Homo sapiens EMX1 Homeobox protein EMX1

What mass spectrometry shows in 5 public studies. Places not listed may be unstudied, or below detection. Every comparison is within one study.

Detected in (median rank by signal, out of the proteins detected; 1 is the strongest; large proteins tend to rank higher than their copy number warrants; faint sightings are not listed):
- telencephalic organoids	rank 2200 of 5900 (1 study)
- neural progenitor cells	rank 2300 of 5700 (1 study)
- double-positive cells	rank 2500 of 5800 (1 study)
- neurons	rank 2800 of 5800 (1 study)
- cerebral organoids	rank 5300 of 7800 (1 study)
- Merkel cell carcinoma xenograft tumor (Homo sapiens with Mus musculus)	rank 6500 of 11000 (1 study)

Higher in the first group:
- human HCC827 lung adenocarcinoma cells; gefitinib-resistant HCC827/GR vs parental HCC827: quantified only in GR resistant (n=3)

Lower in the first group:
- human KOLF2.1J iPSCs differentiated into neurons in culture; day 3 of neuronal differentiation vs undifferentiated iPSCs: quantified only in day 0 (n=5)

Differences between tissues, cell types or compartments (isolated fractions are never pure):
- Homo sapiens; hSYN1::dTomato+ neurons vs SOX2::EGFP+ progenitors at day 40: 1.4x lower (n=3)
- Homo sapiens; hSYN1::dTomato+ neurons vs SOX2::EGFP+ progenitors at day 60: 1.5x lower (n=3)
- Homo sapiens; hSYN1::dTomato+ neurons vs SOX2::EGFP+ progenitors at day 120: 1.4x higher (n=3)